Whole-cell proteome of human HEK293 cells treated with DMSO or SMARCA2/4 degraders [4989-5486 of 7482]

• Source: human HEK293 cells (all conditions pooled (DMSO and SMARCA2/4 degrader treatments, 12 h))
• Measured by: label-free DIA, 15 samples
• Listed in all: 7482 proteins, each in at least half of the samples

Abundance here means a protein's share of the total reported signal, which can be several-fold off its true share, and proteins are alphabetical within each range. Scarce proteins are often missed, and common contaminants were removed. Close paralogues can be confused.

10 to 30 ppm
symbol	protein
AARSD1	Alanyl-tRNA editing protein Aarsd1
ABCF3	ATP-binding cassette sub-family F member 3
ABHD15	Protein ABHD15
ABL1	Tyrosine-protein kinase ABL1
ACYP1	Acylphosphatase-1
ADNP2	Activity-dependent neuroprotector homeobox protein 2
ADO	2-aminoethanethiol dioxygenase
AKAP9	A-kinase anchor protein 9
AKT3	RAC-gamma serine/threonine-protein kinase
ALAS1	5-aminolevulinate synthase, non-specific, mitochondrial
ALKBH6	Probable RNA/DNA demethylase ALKBH6
ANAPC10	Anaphase-promoting complex subunit 10
ANKRD27	Ankyrin repeat domain-containing protein 27
ANKS1A	Ankyrin repeat and SAM domain-containing protein 1A
APBB1	Amyloid beta precursor protein binding family B member 1
APIP	Methylthioribulose-1-phosphate dehydratase
ARB2A	Cotranscriptional regulator ARB2A
ARFIP2	Arfaptin-2
ARHGAP21	Rho GTPase-activating protein 21
ARHGAP35	Rho GTPase-activating protein 35
ARHGEF40	Rho guanine nucleotide exchange factor 40
ARL5A	ADP-ribosylation factor-like protein 5A
ARMC8	Armadillo repeat-containing protein 8
ASS1	Argininosuccinate synthase
ATF6	Cyclic AMP-dependent transcription factor ATF-6 alpha
ATG16L1	Autophagy-related protein 16-1
ATG7	Ubiquitin-like modifier-activating enzyme ATG7
ATOX1	Copper transport protein ATOX1
ATP11A	Phospholipid-transporting ATPase IH
ATP13A3	Polyamine-transporting ATPase 13A3
ATP7B	Copper-transporting ATPase 2
B4GALT7	Beta-1,4-galactosyltransferase 7
BABAM2	BRISC and BRCA1-A complex member 2
BAD	Bcl2-associated agonist of cell death
BAG5	BAG family molecular chaperone regulator 5
BCAS3	BCAS3 microtubule associated cell migration factor
BCAT1	Branched-chain-amino-acid aminotransferase, cytosolic
BCL2L1	Bcl-2-like protein 1
BCL2L12	Bcl-2-like protein 12
BCL7B	B-cell CLL/lymphoma 7 protein family member B
BCR	Breakpoint cluster region protein
BEND3	BEN domain-containing protein 3
BLOC1S1	Biogenesis of lysosome-related organelles complex 1 subunit 1
BMP2K	BMP-2-inducible protein kinase
BOLA3	BolA-like protein 3
BRAT1	Integrator complex assembly factor BRAT1
BRCC3	Lys-63-specific deubiquitinase BRCC36
BRMS1L	Breast cancer metastasis-suppressor 1-like protein
BTD	Biotinidase
BUB1	Mitotic checkpoint serine/threonine-protein kinase BUB1
C11orf68	UPF0696 protein C11orf68
C15orf40	UPF0235 protein C15orf40
C1GALT1C1	C1GALT1-specific chaperone 1
C1orf122	Uncharacterized protein C1orf122
C1orf174	UPF0688 protein C1orf174
C1orf198	Uncharacterized protein C1orf198
C1orf52	UPF0690 protein C1orf52
C2CD2	C2 domain-containing protein 2
C3orf33	Protein C3orf33
CA5B	Carbonic anhydrase 5B, mitochondrial
CACTIN	Splicing factor Cactin
CAND2	Cullin-associated NEDD8-dissociated protein 2
CASZ1	Zinc finger protein castor homolog 1
CC2D1B	Coiled-coil and C2 domain-containing protein 1B
CCDC25	Coiled-coil domain-containing protein 25
CCNH	Cyclin-H
CCNT2	Cyclin-T2
CCS	Copper chaperone for superoxide dismutase
CDC45	Cell division control protein 45 homolog
CDKN2C	Cyclin-dependent kinase 4 inhibitor C
CENPQ	Centromere protein Q
CEP290	Centrosomal protein of 290 kDa
CERCAM	Inactive glycosyltransferase 25 family member 3
CETN3	Centrin-3
CFAP36	Cilia- and flagella-associated protein 36
CHIC2	Cysteine-rich hydrophobic domain-containing protein 2
CHST12	Carbohydrate sulfotransferase 12
CKS1B	Cyclin-dependent kinases regulatory subunit 1
CLASRP	CLK4-associating serine/arginine rich protein
CLCN3	H(+)/Cl(-) exchange transporter 3
CNNM4	Metal transporter CNNM4
CNOT7	CCR4-NOT transcription complex subunit 7
CNPY4	Protein canopy homolog 4
COL18A1	Collagen alpha-1(XVIII) chain
COL4A1	Collagen alpha-1(IV) chain
COMMD10	COMM domain-containing protein 10
COMMD4	COMM domain-containing protein 4
COMMD8	COMM domain-containing protein 8
COMMD9	COMM domain-containing protein 9
COQ10B	Coenzyme Q-binding protein COQ10 homolog B, mitochondrial
CRLF3	Cytokine receptor-like factor 3
CROCC	Rootletin
CTBS	Di-N-acetylchitobiase
CTDSP1	Carboxy-terminal domain RNA polymerase II polypeptide A small phosphatase 1
CTDSPL2	CTD small phosphatase-like protein 2
CTSV	Cathepsin L2
CYP2U1	Cytochrome P450 2U1
D2HGDH	D-2-hydroxyglutarate dehydrogenase, mitochondrial
DCP1B	mRNA-decapping enzyme 1B
DCTN5	Dynactin subunit 5
DCUN1D1	DCN1-like protein 1
DDA1	DET1- and DDB1-associated protein 1
DENND4C	DENN domain-containing protein 4C
DESI1	Desumoylating isopeptidase 1
DESI2	Deubiquitinase DESI2
DGAT1	Diacylglycerol O-acyltransferase 1
DHRS11	Dehydrogenase/reductase SDR family member 11
DHX34	Probable ATP-dependent RNA helicase DHX34
DIPK1B	Divergent protein kinase domain 1B
DMXL1	DmX-like protein 1
DNAJC14	DnaJ homolog subfamily C member 14
DNMT3B	DNA (cytosine-5)-methyltransferase 3B
DNPH1	5-hydroxymethyl-dUMP N-hydrolase
DOCK1	Dedicator of cytokinesis protein 1
DOCK11	Dedicator of cytokinesis protein 11
DPCD	Protein DPCD
DSCC1	Sister chromatid cohesion protein DCC1
DSN1	Kinetochore-associated protein DSN1 homolog
DYNLT1	Dynein light chain Tctex-type 1
EDRF1	Erythroid differentiation-related factor 1
EFR3B	Protein EFR3 homolog B
ELMO2	Engulfment and cell motility protein 2
ELP2	Elongator complex protein 2
EML2	Echinoderm microtubule-associated protein-like 2
ENTR1	Endosome-associated-trafficking regulator 1
EPC2	Enhancer of polycomb homolog 2
EPS8L2	Epidermal growth factor receptor kinase substrate 8-like protein 2
ERCC6	DNA excision repair protein ERCC-6
ERCC6L	DNA excision repair protein ERCC-6-like
ERI1	3'-5' exoribonuclease 1
ESRRA	Steroid hormone receptor ERR1
EXT1	Exostosin-1
EYA3	Protein phosphatase EYA3
F13A1	Coagulation factor XIII A chain
F2RL1	Proteinase-activated receptor 2
FAM120B	Constitutive coactivator of peroxisome proliferator-activated receptor gamma
FAM219A	Protein FAM219A
FAM76B	Protein FAM76B
FANCA	Fanconi anemia group A protein
FASTKD1	FAST kinase domain-containing protein 1, mitochondrial
FASTKD3	FAST kinase domain-containing protein 3, mitochondrial
FAT1	Protocadherin Fat 1
FBN2	Fibrillin-2
FBXO38	F-box only protein 38
FBXW11	F-box/WD repeat-containing protein 11
FCF1	rRNA-processing protein FCF1 homolog
FDX2	Ferredoxin-2, mitochondrial
FGD4	FYVE, RhoGEF and PH domain-containing protein 4
FGF2	Fibroblast growth factor 2
FHOD1	FH1/FH2 domain-containing protein 1
FIGNL1	Fidgetin-like protein 1
FLYWCH2	FLYWCH family member 2
FMNL3	Formin-like protein 3
FOXP4	Forkhead box protein P4
FPGS	Folylpolyglutamate synthase, mitochondrial
FRYL	Protein furry homolog-like
FUT11	GDP-fucose protein O-fucosyltransferase 4
FZD7	Frizzled-7
GALC	Galactocerebrosidase
GFER	FAD-linked sulfhydryl oxidase ALR
GFUS	GDP-L-fucose synthase
GJA1	Gap junction alpha-1 protein
GLT8D1	Glycosyltransferase 8 domain-containing protein 1
GLUL	Glutamine synthetase
GNAZ	Guanine nucleotide-binding protein G(z) subunit alpha
GNPTAB	N-acetylglucosamine-1-phosphotransferase subunits alpha/beta
GNPTG	N-acetylglucosamine-1-phosphotransferase subunit gamma
GPALPP1	GPALPP motifs-containing protein 1
GPAT3	Glycerol-3-phosphate acyltransferase 3
GPC1	Glypican-1
GPR108	Protein GPR108
GPRIN1	G protein-regulated inducer of neurite outgrowth 1
GTF2H3	General transcription factor IIH subunit 3
GULP1	PTB domain-containing engulfment adapter protein 1
HASPIN	Serine/threonine-protein kinase haspin
HAUS1	HAUS augmin-like complex subunit 1
HAUS6	HAUS augmin-like complex subunit 6
HDAC6	Protein deacetylase HDAC6
HEATR6	HEAT repeat-containing protein 6
HLCS	Biotin--protein ligase
HMMR	Hyaluronan mediated motility receptor
HOMER1	Homer protein homolog 1
HSPB1	Heat shock protein beta-1
IFNGR1	Interferon gamma receptor 1
IGFBP7	Insulin-like growth factor-binding protein 7
ING3	Inhibitor of growth protein 3
INO80E	INO80 complex subunit E
INPPL1	Phosphatidylinositol 3,4,5-trisphosphate 5-phosphatase 2
IRAK1	Interleukin-1 receptor-associated kinase 1
JADE3	Protein Jade-3
KAT5	Histone acetyltransferase KAT5
KATNB1	Katanin p80 WD40 repeat-containing subunit B1
KIF16B	Kinesin-like protein KIF16B
KIF3A	Kinesin-like protein KIF3A
KLHL7	Kelch-like protein 7
LAGE3	EKC/KEOPS complex subunit LAGE3
LAMA4	Laminin subunit alpha-4
LAMA5	Laminin subunit alpha-5
LATS1	Serine/threonine-protein kinase LATS1
LMBR1	Limb region 1 protein homolog
LMBRD1	Lysosomal cobalamin transport escort protein LMBD1
LMBRD2	G-protein coupled receptor-associated protein LMBRD2
LRCH1	Leucine-rich repeat and calponin homology domain-containing protein 1
LRRC8D	Volume-regulated anion channel subunit LRRC8D
MAD1L1	Mitotic spindle assembly checkpoint protein MAD1
MAGED1	Melanoma-associated antigen D1
MANBA	Beta-mannosidase
MAP3K20	Mitogen-activated protein kinase kinase kinase 20
MAP3K3	Mitogen-activated protein kinase kinase kinase 3
MAP3K4	Mitogen-activated protein kinase kinase kinase 4
MAP3K7	Mitogen-activated protein kinase kinase kinase 7
MAPK4	Mitogen-activated protein kinase 4
MAPK9	Mitogen-activated protein kinase 9
MBP	Myelin basic protein
MBTPS1	Membrane-bound transcription factor site-1 protease
MCEE	Methylmalonyl-CoA epimerase, mitochondrial
MCOLN1	Mucolipin-1
MCRIP1	Mapk-regulated corepressor-interacting protein 1
MCRS1	Microspherule protein 1
MED19	Mediator of RNA polymerase II transcription subunit 19
MELK	Maternal embryonic leucine zipper kinase
METTL3	N(6)-adenosine-methyltransferase catalytic subunit METTL3
MICAL2	[F-actin]-monooxygenase MICAL2
MICALL1	MICAL-like protein 1
MID1	E3 ubiquitin-protein ligase Midline-1
MIEF2	Mitochondrial dynamics protein MID49
MIER1	Mesoderm induction early response protein 1
MIGA2	Mitoguardin 2
MINDY3	Ubiquitin carboxyl-terminal hydrolase MINDY-3
MLLT3	Protein AF-9
MNAT1	CDK-activating kinase assembly factor MAT1
MOB3A	MOB kinase activator 3A
MRC2	C-type mannose receptor 2
MRFAP1	MORF4 family-associated protein 1
MRPL35	Large ribosomal subunit protein bL35m
MSRA	Mitochondrial peptide methionine sulfoxide reductase
MSRB2	Methionine-R-sulfoxide reductase B2, mitochondrial
MSTO1	Protein misato homolog 1
MTMR2	Phosphatidylinositol-3,5-bisphosphate 3-phosphatase MTMR2
MTMR9	Myotubularin-related protein 9
MTRES1	Mitochondrial transcription rescue factor 1
MYO19	Unconventional myosin-XIX
MYO1E	Unconventional myosin-Ie
MYORG	Myogenesis-regulating glycosidase
NAA30	N-alpha-acetyltransferase 30
NCK1	SH2/SH3 adapter protein NCK1
NCK2	Cytoplasmic protein NCK2
NDE1	Nuclear distribution protein nudE homolog 1
NDRG1	Protein NDRG1
NECAP1	Adaptin ear-binding coat-associated protein 1
NEDD1	Protein NEDD1
NEDD4	E3 ubiquitin-protein ligase NEDD4
NEPRO	Nucleolus and neural progenitor protein
NFATC2IP	NFATC2-interacting protein
NFIA	Nuclear factor 1 A-type
NFRKB	Nuclear factor related to kappa-B-binding protein
NGRN	Neugrin
NHLRC3	NHL repeat-containing protein 3
NHSL3	NHS-like protein 3
NISCH	Nischarin
NME7	Nucleoside diphosphate kinase homolog 7
NMNAT1	Nicotinamide/nicotinic acid mononucleotide adenylyltransferase 1
NOS1AP	Carboxyl-terminal PDZ ligand of neuronal nitric oxide synthase protein
NR2F6	Nuclear receptor subfamily 2 group F member 6
NR3C1	Glucocorticoid receptor
NRF1	Nuclear respiratory factor 1
NSD1	Histone-lysine N-methyltransferase, H3 lysine-36 specific
NUDT12	NAD-capped RNA hydrolase NUDT12
NUS1	Dehydrodolichyl diphosphate synthase complex subunit NUS1
OFD1	Centriole and centriolar satellite protein OFD1
OGFOD3	2-oxoglutarate and iron-dependent oxygenase domain-containing protein 3
OPTN	Optineurin
ORC6	Origin recognition complex subunit 6
OTUD6B	Deubiquitinase OTUD6B
PAAF1	Proteasomal ATPase-associated factor 1
PAAT	ATPase PAAT
PACS1	Phosphofurin acidic cluster sorting protein 1
PARS2	Probable proline--tRNA ligase, mitochondrial
PBX2	Pre-B-cell leukemia transcription factor 2
PCDHGC3	Protocadherin gamma-C3
PCYT1A	Choline-phosphate cytidylyltransferase A
PCYT2	Ethanolamine-phosphate cytidylyltransferase
PDP2	[Pyruvate dehydrogenase [acetyl-transferring]]-phosphatase 2, mitochondrial
PDSS2	All trans-polyprenyl-diphosphate synthase PDSS2
PEDS1	Plasmanylethanolamine desaturase 1
PEX12	Peroxisome assembly protein 12
PFDN4	Prefoldin subunit 4
PFDN6	Prefoldin subunit 6
PGAP4	GPI-N-acetylgalactosamine transferase PGAP4
PHC3	Polyhomeotic-like protein 3
PHKA1	Phosphorylase b kinase regulatory subunit alpha, skeletal muscle isoform
PHKB	Phosphorylase b kinase regulatory subunit beta
PHKG2	Phosphorylase b kinase gamma catalytic chain, liver/testis isoform
PHLDB2	Pleckstrin homology-like domain family B member 2
PIAS4	E3 SUMO-protein ligase PIAS4
PIGN	GPI ethanolamine phosphate transferase 1
PIMREG	Protein PIMREG
PKD2	Polycystin-2
PLEKHA7	Pleckstrin homology domain-containing family A member 7
PLSCR1	Phospholipid scramblase 1
PLXNA2	Plexin-A2
PNMA1	Paraneoplastic antigen Ma1
POLD3	DNA polymerase delta subunit 3
POLR3D	DNA-directed RNA polymerase III subunit RPC4
POLR3K	DNA-directed RNA polymerase III subunit RPC10
POMT1	Protein O-mannosyl-transferase 1
POP7	Ribonuclease P protein subunit p20
PPFIBP1	Liprin-beta-1
PPM1L	Protein phosphatase 1L
PPP1R13L	RelA-associated inhibitor
PPP1R14C	Protein phosphatase 1 regulatory subunit 14C
PPP3R1	Calcineurin subunit B type 1
PPP4R2	Serine/threonine-protein phosphatase 4 regulatory subunit 2
PRCC	Proline-rich protein PRCC
PRKAB1	5'-AMP-activated protein kinase subunit beta-1
PRKCD	Protein kinase C delta type
PRKRIP1	PRKR-interacting protein 1
PTPRS	Receptor-type tyrosine-protein phosphatase S
PTS	6-pyruvoyl tetrahydrobiopterin synthase
PWWP2A	PWWP domain-containing protein 2A
PYCR1	Pyrroline-5-carboxylate reductase 1, mitochondrial
PYGM	Glycogen phosphorylase, muscle form
Q6ZSR9	Uncharacterized protein FLJ45252
QTRT2	Queuine tRNA-ribosyltransferase accessory subunit 2
RAB11FIP2	Rab11 family-interacting protein 2
RAB11FIP4	Rab11 family-interacting protein 4
RAB22A	Ras-related protein Rab-22A
RAB38	Ras-related protein Rab-38
RAB43	Ras-related protein Rab-43
RABEP2	Rab GTPase-binding effector protein 2
RABGEF1	Rab5 GDP/GTP exchange factor
RALGAPB	Ral GTPase-activating protein subunit beta
RAP1GDS1	Rap1 GTPase-GDP dissociation stimulator 1
RASSF8	Ras association domain-containing protein 8
RB1CC1	RB1-inducible coiled-coil protein 1
RBM23	Probable RNA-binding protein 23
RBM33	RNA-binding protein 33
RBPMS	RNA-binding protein with multiple splicing
RCCD1	RCC1 domain-containing protein 1
RCE1	CAAX prenyl protease 2
REV1	DNA repair protein REV1
RICTOR	Rapamycin-insensitive companion of mTOR
RIOK2	Serine/threonine-protein kinase RIO2
RIOK3	Serine/threonine-protein kinase RIO3
RMC1	Regulator of MON1-CCZ1 complex
RMND5A	E3 ubiquitin-protein transferase RMND5A
RNASEH2B	Ribonuclease H2 subunit B
RND3	Rho-related GTP-binding protein RhoE
RNF138	E3 ubiquitin-protein ligase RNF138
RNF169	E3 ubiquitin-protein ligase RNF169
RPUSD2	Pseudouridylate synthase RPUSD2
RPUSD4	Pseudouridylate synthase RPUSD4, mitochondrial
RSBN1	Lysine-specific demethylase 9
RSF1	Remodeling and spacing factor 1
RTF2	Replication termination factor 2
RTKN	Rhotekin
RWDD4	RWD domain-containing protein 4
RXRB	Retinoic acid receptor RXR-beta
RYBP	RING1 and YY1-binding protein
SDSL	Serine dehydratase-like
SEC24D	Protein transport protein Sec24D
SELENOH	Selenoprotein H
SERAC1	Protein SERAC1
SETD2	Histone-lysine N-methyltransferase SETD2
SFMBT2	Scm-like with four MBT domains protein 2
SGMS1	Phosphatidylcholine:ceramide cholinephosphotransferase 1
SGO1	Shugoshin 1
SGPP1	Sphingosine-1-phosphate phosphatase 1
SIPA1	Signal-induced proliferation-associated protein 1
SIRPA	Tyrosine-protein phosphatase non-receptor type substrate 1
SIRT3	NAD-dependent protein deacetylase sirtuin-3, mitochondrial
SIRT5	NAD-dependent protein deacylase sirtuin-5, mitochondrial
SLC11A2	Natural resistance-associated macrophage protein 2
SLC1A3	Excitatory amino acid transporter 1
SLC22A23	Solute carrier family 22 member 23
SLC23A2	Solute carrier family 23 member 2
SLC25A26	Mitochondrial S-adenosylmethionine carrier protein
SLC25A28	Mitoferrin-2
SLC25A38	Mitochondrial glycine transporter
SLC27A1	Long-chain fatty acid transport protein 1
SLC35B3	Adenosine 3'-phospho 5'-phosphosulfate transporter 2
SLC44A2	Choline transporter-like protein 2
SLC4A7	Sodium bicarbonate cotransporter 3
SMAP2	Stromal membrane-associated protein 2
SMG6	Telomerase-binding protein EST1A
SMG8	Nonsense-mediated mRNA decay factor SMG8
SMIM7	Small integral membrane protein 7
SNX15	Sorting nexin-15
SNX18	Sorting nexin-18
SNX30	Sorting nexin-30
SORBS2	Sorbin and SH3 domain-containing protein 2
SP110	Sp110 nuclear body protein
SPATS2	Spermatogenesis-associated serine-rich protein 2
SRSF8	Serine/arginine-rich splicing factor 8
STAT5B	Signal transducer and activator of transcription 5B
STEAP2	Metalloreductase STEAP2
STEEP1	STING ER exit protein
STK3	Serine/threonine-protein kinase 3
STXBP5	Syntaxin-binding protein 5
SUPT20H	Transcription factor SPT20 homolog
TAB2	TGF-beta-activated kinase 1 and MAP3K7-binding protein 2
TADA1	Transcriptional adapter 1
TAF6	Transcription initiation factor TFIID subunit 6
TAF7	Transcription initiation factor TFIID subunit 7
TARBP1	tRNA (guanosine(18)-2'-O)-methyltransferase TARBP1
TATDN1	Deoxyribonuclease TATDN1
TAX1BP1	Tax1-binding protein 1
TBC1D17	TBC1 domain family member 17
TBC1D9B	TBC1 domain family member 9B
TBK1	Serine/threonine-protein kinase TBK1
TBP	TATA-box-binding protein
TCF20	Transcription factor 20
TDP2	Tyrosyl-DNA phosphodiesterase 2
TDRD3	Tudor domain-containing protein 3
TEAD3	Transcriptional enhancer factor TEF-5
TEX2	Testis-expressed protein 2
TGFBR1	TGF-beta receptor type-1
TIMELESS	Protein timeless homolog
TIMM8A	Mitochondrial import inner membrane translocase subunit Tim8 A
TLE1	Transducin-like enhancer protein 1
TLN2	Talin-2
TM7SF3	Transmembrane 7 superfamily member 3
TMEM120A	Transmembrane protein 120A
TMEM128	Transmembrane protein 128
TMEM135	Transmembrane protein 135
TMEM161B	Transmembrane protein 161B
TMEM163	Transmembrane protein 163
TMEM167B	Protein kish-B
TMLHE	Trimethyllysine dioxygenase, mitochondrial
TMT1B	Thiol S-methyltransferase TMT1B
TNC	Tenascin
TNFRSF12A	Tumor necrosis factor receptor superfamily member 12A
TOP3B	DNA topoisomerase 3-beta-1
TP53RK	EKC/KEOPS complex subunit TP53RK
TPST1	Protein-tyrosine sulfotransferase 1
TRAPPC11	Trafficking protein particle complex subunit 11
TRAPPC13	Trafficking protein particle complex subunit 13
TRIM32	E3 ubiquitin-protein ligase TRIM32
TRIM56	E3 ubiquitin-protein ligase TRIM56
TRMT5	tRNA (guanine(37)-N(1))-methyltransferase
TRPS1	Zinc finger transcription factor Trps1
TSPAN15	Tetraspanin-15
TSPAN9	Tetraspanin-9
TTC27	Tetratricopeptide repeat protein 27
TTC5	Tetratricopeptide repeat protein 5
TUSC3	Dolichyl-diphosphooligosaccharide--protein glycosyltransferase subunit TUSC3
TWNK	Twinkle mtDNA helicase
UBE2C	Ubiquitin-conjugating enzyme E2 C
UBE4B	Ubiquitin conjugation factor E4 B
UBN2	Ubinuclein-2
UBR2	E3 ubiquitin-protein ligase UBR2
UBR7	Putative E3 ubiquitin-protein ligase UBR7
UBXN8	UBX domain-containing protein 8
UNC119	Protein unc-119 homolog A
UNC13B	Protein unc-13 homolog B
UNC93B1	Protein unc-93 homolog B1
USP22	Ubiquitin carboxyl-terminal hydrolase 22
USP47	Ubiquitin carboxyl-terminal hydrolase 47
USP6NL	USP6 N-terminal-like protein
USP8	Ubiquitin carboxyl-terminal hydrolase 8
UXT	Protein UXT
VCAN	Versican core protein
VIPAS39	Spermatogenesis-defective protein 39 homolog
VLDLR	Very low-density lipoprotein receptor
VPS35L	VPS35 endosomal protein-sorting factor-like
VPS50	Syndetin
VRK3	Serine/threonine-protein kinase VRK3
WASF1	Actin-binding protein WASF1
WASH6P	WAS protein family homolog 6
WASHC3	WASH complex subunit 3
WDR13	WD repeat-containing protein 13
WDR41	WD repeat-containing protein 41
WDR89	WD repeat-containing protein 89
WIPF2	WAS/WASL-interacting protein family member 2
WRAP73	WD repeat-containing protein WRAP73
WWOX	WW domain-containing oxidoreductase
XPO6	Exportin-6
XPR1	Solute carrier family 53 member 1
XYLT2	Xylosyltransferase 2
YEATS2	YEATS domain-containing protein 2
YJU2	Splicing factor YJU2
YOD1	Ubiquitin thioesterase OTU1
YPEL5	Protein yippee-like 5
ZBTB21	Zinc finger and BTB domain-containing protein 21
ZBTB40	Zinc finger and BTB domain-containing protein 40
ZDHHC6	Palmitoyltransferase ZDHHC6
ZFYVE9	Zinc finger FYVE domain-containing protein 9
ZMIZ1	Zinc finger MIZ domain-containing protein 1
ZNF384	Zinc finger protein 384
ZNF444	Zinc finger protein 444
ZNF451	E3 SUMO-protein ligase ZNF451
ZNF462	Zinc finger protein 462
ZNF48	Zinc finger protein 48
ZNF668	Zinc finger protein 668
ZNF711	Zinc finger protein 711
ZNF740	Zinc finger protein 740
ZNG1B/ZNG1A	Zinc-regulated GTPase metalloprotein activator 1B
ZNHIT6	Box C/D snoRNA protein 1